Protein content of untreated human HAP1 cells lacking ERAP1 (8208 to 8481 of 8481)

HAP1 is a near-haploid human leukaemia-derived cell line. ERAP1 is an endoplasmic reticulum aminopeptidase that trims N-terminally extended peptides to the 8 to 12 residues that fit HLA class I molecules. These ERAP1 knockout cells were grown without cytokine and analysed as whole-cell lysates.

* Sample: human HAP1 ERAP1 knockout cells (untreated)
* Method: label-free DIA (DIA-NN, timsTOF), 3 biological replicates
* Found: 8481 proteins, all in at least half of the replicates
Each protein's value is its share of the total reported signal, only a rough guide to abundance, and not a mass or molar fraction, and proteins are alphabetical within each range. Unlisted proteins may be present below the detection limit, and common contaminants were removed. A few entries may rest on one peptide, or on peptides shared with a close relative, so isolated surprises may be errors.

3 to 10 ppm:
* ADAT1
* ADGRL2
* AKAP5
* ANKRA2
* ANKRD9
* ARHGEF39
* ARL4A
* ARMC7
* ARR3
* ATXN7
* BCL11B
* BCL2
* BORA
* BTN3A2
* C1orf226
* CAMKK1
* CASZ1
* CCDC82
* CCNF
* CEP152
* CEP170P1
* CERK
* CHRDL1
* CMTM8
* CNEP1R1
* CNST
* CNTLN
* COL5A2
* CRCP
* CROT
* CSPG4
* CTBS
* DMAC1
* DTWD1
* E2F8
* EID1
* EIF2S3B
* ENTREP3
* ETV6
* FAM13A
* FAM174B
* FAM53C
* FASTK
* FAT4
* FBXL17
* FEM1C
* FITM2
* FUNDC1
* GINM1
* GIPC3
* GMCL1
* GNA12
* GORAB
* GRAMD1B
* HBQ1
* ICAM5
* IFNGR1
* IFT20
* IL6ST
* IPMK
* IQCJ-SCHIP1/SCHIP1
* ITGA1
* JRK
* KATNBL1
* KCTD7
* KLF12
* KMT2E
* LARGE1
* LATS2
* LCORL
* LRP8
* LZTS1
* MAN1C1
* MAP6D1
* MCM9
* MED31
* MFAP3
* MFNG
* MIB2
* MIGA2
* MLLT6
* MPDZ
* MRPL52
* MTHFSD
* MTRES1
* MTRF1
* MYRIP
* MYSM1
* NAA11
* NDEL1
* NHS
* NID2
* NXPH4
* OGFOD2
* OSBPL5
* OTULINL
* OTX1
* PARM1
* PDK2
* PGBD5
* PHF1
* PIDD1
* PLEKHB2
* PRELID3A
* PRR5
* RBL2
* RGMB
* RNF135
* RNF166
* RNF187
* RPP21
* RTKN
* RTN1
* RUSC2
* SAP30L
* SCOC
* SEC14L2
* SEL1L3
* SETD5
* SFMBT2
* SFR1
* SLC19A2
* SLC1A3
* SLC25A38
* SLC30A4
* SLC36A4
* SLC37A3
* SLC41A3
* SLC9A1
* SNRK
* SNRNP35
* SNX29
* SOX12
* SSBP2
* SSX6P
* STARD5
* STXBP5
* SUMO3
* SYDE2
* TAF11
* TAF4B
* TBX3
* TFAP2A
* THBS2
* TMEM106C
* TMEM186
* TMEM200A
* TMEM59L
* TMEM87B
* TMOD1
* TNRC6C
* TRAF3IP2
* TRIM68
* TSPAN7
* TUFT1
* TXNDC11
* USP27X
* UVSSA
* ZBTB1
* ZBTB34
* ZDBF2
* ZFHX2
* ZFP30
* ZFX
* ZNF282
* ZNF335
* ZNF444
* ZNF611
* ZNF655
* ZNF696
* ZNF740
* ZSCAN25
* ZSCAN5A
* ZSWIM6
* ZSWIM9

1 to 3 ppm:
* ABTB2
* ACTL8
* ACVR2A
* ADAMTSL1
* ANGPTL2
* ARL16
* ARV1
* ASB13
* ATP1B2
* BBS9
* BORCS8
* BRF2
* C1orf43
* CCHCR1
* CD36
* CDT1
* CEP112
* CGREF1
* CPEB1
* CPEB2
* CPEB3
* DAZL
* DCLRE1A
* DGCR6
* DUSP22
* ELOVL6
* EPS8L2
* EURL
* FAM210B
* FAM222B
* FAM53B
* FBXL8
* FURIN
* GABPB2
* GPBP1L1
* HEMK1
* INAFM2
* INTU
* IPPK
* JARID2
* KCNK1
* KDM6B
* KRBA1
* LDHAL6B
* LRIG2
* LRP11
* MAML2
* MICB
* MMP15
* MSRB3
* NEFL
* NXT2
* PLXNB1
* PPL
* PRRG1
* RAB20
* RAB6D/RAB6C
* RASSF8
* RCAN3
* RELL1
* REST
* RGN
* RGS19
* RIN3
* SAYSD1
* SERPINI1
* SETD9
* SIPA1L2
* SLC12A6
* SLC1A1
* SLC35A1
* SLC36A1
* SLC44A2
* SPPL3
* SRGAP3
* SSH1
* SUCO
* TANK
* TCF7
* TGIF2
* THRB
* TNFRSF19
* TUSC1
* VASH1
* ZBTB44
* ZKSCAN4
* ZMAT5
* ZNF250
* ZNF496
* ZNF764
* ZNF775
* ZNF81

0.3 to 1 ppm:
* CDS1
* ISM2
* PPP1R14C
* PROS1
* SENP8
* ZBTB25
* ZNF205